Title: SAC1 (Note:Similar to SAC1 Phosphatidylinositol-3-phosphatase SAC1 (Saccharomyces cerevisiae (strain ATCC 204508 / S288c))) in Yarrowia lipolytica [YALI_ATCC20460_D002390.1]

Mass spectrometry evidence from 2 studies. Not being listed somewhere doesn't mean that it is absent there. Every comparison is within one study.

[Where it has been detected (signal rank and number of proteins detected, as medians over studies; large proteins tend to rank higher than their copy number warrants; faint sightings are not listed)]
- cultured cells; no. 840 of 4300 (2 studies, 730 to 950)

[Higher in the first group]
- 29 h vs 8 h, in Yarrowia lipolytica W29 cells in a time-course culture: 1.4× (n=2)
- 50 h vs 8 h, in Yarrowia lipolytica W29 cells in a time-course culture: 1.9× (n=3)